Drosophila melanogaster Aats-val-RA (Valine--tRNA ligase) [T2GFI6]

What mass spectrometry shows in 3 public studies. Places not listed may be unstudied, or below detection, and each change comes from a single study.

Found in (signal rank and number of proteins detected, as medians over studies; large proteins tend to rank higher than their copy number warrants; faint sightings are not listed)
* midgut | rank 560 of 2400 (1 study)
* embryo | rank 560 of 1600 (1 study)

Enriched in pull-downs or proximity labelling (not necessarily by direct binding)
* anti-BRP immunoprecipitation vs IgG control [immunoprecipitates from synaptosome preparations of adult Drosophila melanogaster heads]: 30-fold (n=4)